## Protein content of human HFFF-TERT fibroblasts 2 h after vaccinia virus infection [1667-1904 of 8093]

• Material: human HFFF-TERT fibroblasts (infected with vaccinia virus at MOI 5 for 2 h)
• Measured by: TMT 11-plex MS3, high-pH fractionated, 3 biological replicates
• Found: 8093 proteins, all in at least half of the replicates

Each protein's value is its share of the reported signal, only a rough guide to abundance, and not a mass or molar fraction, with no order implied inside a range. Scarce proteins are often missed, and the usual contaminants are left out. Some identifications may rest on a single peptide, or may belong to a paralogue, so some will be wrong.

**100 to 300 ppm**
• ABCF3, ATP-binding cassette sub-family F member 3 [Q9NUQ8]
• ACAA1, 3-ketoacyl-CoA thiolase, peroxisomal [P09110]
• ACAD9, Complex I assembly factor ACAD9, mitochondrial [Q9H845]
• ACBD3, Golgi resident protein GCP60 [Q9H3P7]
• ADAM10, Disintegrin and metalloproteinase domain-containing protein 10 [O14672]
• ADGRE5, Adhesion G protein-coupled receptor E5 [P48960]
• AHCYL1, S-adenosylhomocysteine hydrolase-like protein 1 [O43865]
• AIP, AH receptor-interacting protein [O00170]
• ALDH2, Aldehyde dehydrogenase, mitochondrial [P05091]
• ANP32A, Acidic leucine-rich nuclear phosphoprotein 32 family member A [P39687]
• ARFGAP2, ADP-ribosylation factor GTPase-activating protein 2 [Q8N6H7]
• ARHGEF7, Rho guanine nucleotide exchange factor 7 [Q14155]
• ARL8B, ADP-ribosylation factor-like protein 8B [Q9NVJ2]
• ARMCX3, Armadillo repeat-containing X-linked protein 3 [Q9UH62]
• ARPC4, Actin-related protein 2/3 complex subunit 4 [P59998]
• ASAP1, Arf-GAP with SH3 domain, ANK repeat and PH domain-containing protein 1 [Q9ULH1]
• ASH2L, Set1/Ash2 histone methyltransferase complex subunit ASH2 [Q9UBL3]
• ASS1, Argininosuccinate synthase [P00966]
• ATP1A3, Sodium/potassium-transporting ATPase subunit alpha-3 [P13637]
• ATP1B3, Sodium/potassium-transporting ATPase subunit beta-3 [P54709]
• ATP5PF, ATP synthase peripheral stalk subunit F6, mitochondrial [P18859]
• BCL2L2, Bcl-2-like protein 2 [Q92843]
• BLMH, Bleomycin hydrolase [Q13867]
• BLVRB, Flavin reductase (NADPH) [P30043]
• BPNT2, Golgi-resident adenosine 3',5'-bisphosphate 3'-phosphatase [Q9NX62]
• BZW2, eIF5-mimic protein 1 [Q9Y6E2]
• CARM1, Histone-arginine methyltransferase CARM1 [Q86X55]
• CCDC6, Coiled-coil domain-containing protein 6 [Q16204]
• CCDC80, Coiled-coil domain-containing protein 80 [Q76M96]
• CCN2, CCN family member 2 [P29279]
• CD63, CD63 antigen [P08962]
• CDH13, Cadherin-13 [P55290]
• CDK1, Cyclin-dependent kinase 1 [P06493]
• CHMP1B, Charged multivesicular body protein 1b [Q7LBR1]
• CLTA, Clathrin light chain A [P09496]
• COG3, Conserved oligomeric Golgi complex subunit 3 [Q96JB2]
• COPS2, COP9 signalosome complex subunit 2 [P61201]
• CPSF1, Cleavage and polyadenylation specificity factor subunit 1 [Q10570]
• CPSF7, Cleavage and polyadenylation specificity factor subunit 7 [Q8N684]
• CRK, Adapter molecule crk [P46108]
• CRYZ, Quinone oxidoreductase [Q08257]
• CSK, Tyrosine-protein kinase CSK [P41240]
• CSRP2, Cysteine and glycine-rich protein 2 [Q16527]
• CSTF3, Cleavage stimulation factor subunit 3 [Q12996]
• CYCS, Cytochrome c [P99999]
• DAG1, Dystroglycan 1 [Q14118]
• DBI, Acyl-CoA-binding protein [P07108]
• DCTN4, Dynactin subunit 4 [Q9UJW0]
• DDOST, Dolichyl-diphosphooligosaccharide--protein glycosyltransferase 48 kDa subunit [P39656]
• DENR, Density-regulated protein [O43583]
• DHX36, ATP-dependent DNA/RNA helicase DHX36 [Q9H2U1]
• DHX38, Pre-mRNA-splicing factor ATP-dependent RNA helicase PRP16 [Q92620]
• DNAJC10, DnaJ homolog subfamily C member 10 [Q8IXB1]
• DNAJC11, DnaJ homolog subfamily C member 11 [Q9NVH1]
• DNAJC9, DnaJ homolog subfamily C member 9 [Q8WXX5]
• DNMBP, Dynamin-binding protein [Q6XZF7]
• DNTTIP2, Deoxynucleotidyltransferase terminal-interacting protein 2 [Q5QJE6]
• DPP9, Dipeptidyl peptidase 9 [Q86TI2]
• DRG1, Developmentally-regulated GTP-binding protein 1 [Q9Y295]
• DUT, Deoxyuridine 5'-triphosphate nucleotidohydrolase, mitochondrial [P33316]
• DYNLRB1, Dynein light chain roadblock-type 1 [Q9NP97]
• EBNA1BP2, Probable rRNA-processing protein EBP2 [Q99848]
• EDF1, Endothelial differentiation-related factor 1 [O60869]
• EGLN1, Egl nine homolog 1 [Q9GZT9]
• EIF1AX, Eukaryotic translation initiation factor 1A, X-chromosomal [P47813]
• EIF3M, Eukaryotic translation initiation factor 3 subunit M [Q7L2H7]
• ELMO2, Engulfment and cell motility protein 2 [Q96JJ3]
• ELOB, Elongin-B [Q15370]
• ENO2, Gamma-enolase [P09104]
• ERH, Enhancer of rudimentary homolog [P84090]
• ERLIN2, Erlin-2 [O94905]
• EXOSC7, Exosome complex component RRP42 [Q15024]
• FAF1, FAS-associated factor 1 [Q9UNN5]
• FARSA, Phenylalanine--tRNA ligase alpha subunit [Q9Y285]
• FHIP2A, FHF complex subunit HOOK interacting protein 2A [Q5W0V3]
• FHOD1, FH1/FH2 domain-containing protein 1 [Q9Y613]
• FIP1L1, Pre-mRNA 3'-end-processing factor FIP1 [Q6UN15]
• FKBP8, Peptidyl-prolyl cis-trans isomerase FKBP8 [Q14318]
• FLOT2, Flotillin-2 [Q14254]
• FRYL, Protein furry homolog-like [O94915]
• FTSJ3, pre-rRNA 2'-O-ribose RNA methyltransferase FTSJ3 [Q8IY81]
• GIT2, ARF GTPase-activating protein GIT2 [Q14161]
• GMPR2, GMP reductase 2 [Q9P2T1]
• GNL3, Guanine nucleotide-binding protein-like 3 [Q9BVP2]
• GPHN, Gephyrin [Q9NQX3]
• GPS1, COP9 signalosome complex subunit 1 [Q13098]
• GRB2, Growth factor receptor-bound protein 2 [P62993]
• GSTK1, Glutathione S-transferase kappa 1 [Q9Y2Q3]
• GSTM3, Glutathione S-transferase Mu 3 [P21266]
• GULP1, PTB domain-containing engulfment adapter protein 1 [Q9UBP9]
• H1-0, Histone H1.0 [P07305]
• HADH, Hydroxyacyl-coenzyme A dehydrogenase, mitochondrial [Q16836]
• HEBP1, Heme-binding protein 1 [Q9NRV9]
• HIP1, Huntingtin-interacting protein 1 [O00291]
• HLTF, Helicase-like transcription factor [Q14527]
• HMGN5, High mobility group nucleosome-binding domain-containing protein 5 [P82970]
• HNRNPA0, Heterogeneous nuclear ribonucleoprotein A0 [Q13151]
• HSPA6, Heat shock 70 kDa protein 6 [P17066]
• HTRA1, Serine protease HTRA1 [Q92743]
• IFIT5, Interferon-induced protein with tetratricopeptide repeats 5 [Q13325]
• ILVBL, 2-hydroxyacyl-CoA lyase 2 [A1L0T0]
• IST1, IST1 homolog [P53990]
• ITGA11, Integrin alpha-11 [Q9UKX5]
• ITPRID2, Protein ITPRID2 [P28290]
• IWS1, Protein IWS1 homolog [Q96ST2]
• JPT2, Jupiter microtubule associated homolog 2 [Q9H910]
• KIF13B, Kinesin-like protein KIF13B [Q9NQT8]
• KIF1B, Kinesin-like protein KIF1B [O60333]
• KIF20A, Kinesin-like protein KIF20A [O95235]
• KMT2A, Histone-lysine N-methyltransferase 2A [Q03164]
• KRR1, KRR1 small subunit processome component homolog [Q13601]
• LMAN2, Vesicular integral-membrane protein VIP36 [Q12907]
• LSG1, Large subunit GTPase 1 homolog [Q9H089]
• MAN2A1, Alpha-mannosidase 2 [Q16706]
• MAP2K1, Dual specificity mitogen-activated protein kinase kinase 1 [Q02750]
• MAP3K20, Mitogen-activated protein kinase kinase kinase 20 [Q9NYL2]
• MBNL1, Muscleblind-like protein 1 [Q9NR56]
• MCMBP, Mini-chromosome maintenance complex-binding protein [Q9BTE3]
• MESD, LRP chaperone MESD [Q14696]
• MIA2, Melanoma inhibitory activity protein 2 [Q96PC5]
• MICALL1, MICAL-like protein 1 [Q8N3F8]
• MOGS, Mannosyl-oligosaccharide glucosidase [Q13724]
• MRPL39, Large ribosomal subunit protein mL39 [Q9NYK5]
• MT1E, Metallothionein-1E [P04732]
• MTMR6, Phosphatidylinositol-3,5-bisphosphate 3-phosphatase MTMR6 [Q9Y217]
• MYL3, Myosin light chain 3 [P08590]
• MYO10, Unconventional myosin-X [Q9HD67]
• NAA25, N-alpha-acetyltransferase 25, NatB auxiliary subunit [Q14CX7]
• NAE1, NEDD8-activating enzyme E1 regulatory subunit [Q13564]
• NCOA7, Nuclear receptor coactivator 7 [Q8NI08]
• NF2, Merlin [P35240]
• NHERF2, Na(+)/H(+) exchange regulatory cofactor NHE-RF2 [Q15599]
• NOC3L, Nucleolar complex protein 3 homolog [Q8WTT2]
• NOP14, Nucleolar protein 14 [P78316]
• NOP16, Nucleolar protein 16 [Q9Y3C1]
• NPC1, NPC intracellular cholesterol transporter 1 [O15118]
• NPC2, NPC intracellular cholesterol transporter 2 [P61916]
• NR3C1, Glucocorticoid receptor [P04150]
• NRP1, Neuropilin-1 [O14786]
• NSDHL, Sterol-4-alpha-carboxylate 3-dehydrogenase, decarboxylating [Q15738]
• NXF1, Nuclear RNA export factor 1 [Q9UBU9]
• OXR1, Oxidation resistance protein 1 [Q8N573]
• PACS1, Phosphofurin acidic cluster sorting protein 1 [Q6VY07]
• PAK3, Serine/threonine-protein kinase PAK 3 [O75914]
• PBK, Lymphokine-activated killer T-cell-originated protein kinase [Q96KB5]
• PCYOX1, Prenylcysteine oxidase 1 [Q9UHG3]
• PES1, Pescadillo homolog [O00541]
• PFDN2, Prefoldin subunit 2 [Q9UHV9]
• PFN2, Profilin-2 [P35080]
• PGLS, 6-phosphogluconolactonase [O95336]
• PIK3C2A, Phosphatidylinositol 4-phosphate 3-kinase C2 domain-containing subunit alpha [O00443]
• PLCG1, 1-phosphatidylinositol 4,5-bisphosphate phosphodiesterase gamma-1 [P19174]
• PMM2, Phosphomannomutase 2 [O15305]
• PNPT1, Polyribonucleotide nucleotidyltransferase 1, mitochondrial [Q8TCS8]
• POGZ, Pogo transposable element with ZNF domain [Q7Z3K3]
• POLA1, DNA polymerase alpha catalytic subunit [P09884]
• POLD1, DNA polymerase delta catalytic subunit [P28340]
• PPIL2, RING-type E3 ubiquitin-protein ligase PPIL2 [Q13356]
• PPP1R9B, Neurabin-2 [Q96SB3]
• PPP2R2A, Serine/threonine-protein phosphatase 2A 55 kDa regulatory subunit B alpha isoform [P63151]
• PRPF31, U4/U6 small nuclear ribonucleoprotein Prp31 [Q8WWY3]
• PRPH, Peripherin [P41219]
• PSMD8, 26S proteasome non-ATPase regulatory subunit 8 [P48556]
• PSME3, Proteasome activator complex subunit 3 [P61289]
• PTGR1, Prostaglandin reductase 1 [Q14914]
• PTK2, Focal adhesion kinase 1 [Q05397]
• PTPN14, Tyrosine-protein phosphatase non-receptor type 14 [Q15678]
• PUM3, Pumilio homolog 3 [Q15397]
• PUS7, Pseudouridylate synthase 7 homolog [Q96PZ0]
• RAB18, Ras-related protein Rab-18 [Q9NP72]
• RAB2B, Ras-related protein Rab-2B [Q8WUD1]
• RASA2, Ras GTPase-activating protein 2 [Q15283]
• RBBP6, E3 ubiquitin-protein ligase RBBP6 [Q7Z6E9]
• RICTOR, Rapamycin-insensitive companion of mTOR [Q6R327]
• RPL22, Large ribosomal subunit protein eL22 [P35268]
• RPL38, Large ribosomal subunit protein eL38 [P63173]
• RRM2, Ribonucleoside-diphosphate reductase subunit M2 [P31350]
• RRP1, Ribosomal RNA processing protein 1 homolog A [P56182]
• RRP1B, Ribosomal RNA processing protein 1 homolog B [Q14684]
• RTCA, RNA 3'-terminal phosphate cyclase [O00442]
• RTF1, RNA polymerase-associated protein RTF1 homolog [Q92541]
• S100A13, Protein S100-A13 [Q99584]
• SACM1L, Phosphatidylinositol-3-phosphatase SAC1 [Q9NTJ5]
• SCAF8, SR-related and CTD-associated factor 8 [Q9UPN6]
• SEC22B, Vesicle-trafficking protein SEC22b [O75396]
• SEH1L, Nucleoporin SEH1 [Q96EE3]
• SEPTIN10, Septin-10 [Q9P0V9]
• SH3GLB2, Endophilin-B2 [Q9NR46]
• SIN3A, Paired amphipathic helix protein Sin3a [Q96ST3]
• SLC16A3, Monocarboxylate transporter 4 [O15427]
• SLC25A12, Electrogenic aspartate/glutamate antiporter SLC25A12, mitochondrial [O75746]
• SMARCE1, SWI/SNF-related matrix-associated actin-dependent regulator of chromatin subfamily E member 1 [Q969G3]
• SNRPA1, U2 small nuclear ribonucleoprotein A' [P09661]
• SP100, Nuclear autoantigen Sp-100 [P23497]
• SPTLC2, Serine palmitoyltransferase 2 [O15270]
• SRGAP1, SLIT-ROBO Rho GTPase-activating protein 1 [Q7Z6B7]
• SRM, Spermidine synthase [P19623]
• SRP9, Signal recognition particle 9 kDa protein [P49458]
• SRSF3, Serine/arginine-rich splicing factor 3 [P84103]
• SRSF9, Serine/arginine-rich splicing factor 9 [Q13242]
• STAM, Signal transducing adapter molecule 1 [Q92783]
• STAT2, Signal transducer and activator of transcription 2 [P52630]
• STK24, Serine/threonine-protein kinase 24 [Q9Y6E0]
• STX7, Syntaxin-7 [O15400]
• SYNJ2, Synaptojanin-2 [O15056]
• TAOK3, Serine/threonine-protein kinase TAO3 [Q9H2K8]
• TASOR, Protein TASOR [Q9UK61]
• TBC1D23, TBC1 domain family member 23 [Q9NUY8]
• TBCB, Tubulin-folding cofactor B [Q99426]
• TBCD, Tubulin-specific chaperone D [Q9BTW9]
• THUMPD1, THUMP domain-containing protein 1 [Q9NXG2]
• THYN1, Thymocyte nuclear protein 1 [Q9P016]
• TIMP3, Metalloproteinase inhibitor 3 [P35625]
• TM9SF3, Transmembrane 9 superfamily member 3 [Q9HD45]
• TMEM43, Transmembrane protein 43 [Q9BTV4]
• TOMM40, Mitochondrial import receptor subunit TOM40 homolog [O96008]
• TSR1, Pre-rRNA-processing protein TSR1 homolog [Q2NL82]
• TWF2, Twinfilin-2 [Q6IBS0]
• UBASH3B, Ubiquitin-associated and SH3 domain-containing protein B [Q8TF42]
• UBE2Z, Ubiquitin-conjugating enzyme E2 Z [Q9H832]
• UBE4A, Ubiquitin conjugation factor E4 A [Q14139]
• UBE4B, Ubiquitin conjugation factor E4 B [O95155]
• UBFD1, Ubiquitin domain-containing protein UBFD1 [O14562]
• UBQLN2, Ubiquilin-2 [Q9UHD9]
• UBR1, E3 ubiquitin-protein ligase UBR1 [Q8IWV7]
• UCHL5, Ubiquitin carboxyl-terminal hydrolase isozyme L5 [Q9Y5K5]
• UGGT2, UDP-glucose:glycoprotein glucosyltransferase 2 [Q9NYU1]
• VCPIP1, Deubiquitinating protein VCPIP1 [Q96JH7]
• VPS53, Vacuolar protein sorting-associated protein 53 homolog [Q5VIR6]
• VWA8, von Willebrand factor A domain-containing protein 8 [A3KMH1]
• WASH2P, WAS protein family homolog 2 [Q6VEQ5]
• WASHC4, WASH complex subunit 4 [Q2M389]
• WDR3, WD repeat-containing protein 3 [Q9UNX4]
• WIZ, Protein Wiz [O95785]
• ZC3H7A, Zinc finger CCCH domain-containing protein 7A [Q8IWR0]
• ZFYVE16, Zinc finger FYVE domain-containing protein 16 [Q7Z3T8]
• ZMPSTE24, CAAX prenyl protease 1 homolog [O75844]
• ZNF326, DBIRD complex subunit ZNF326 [Q5BKZ1]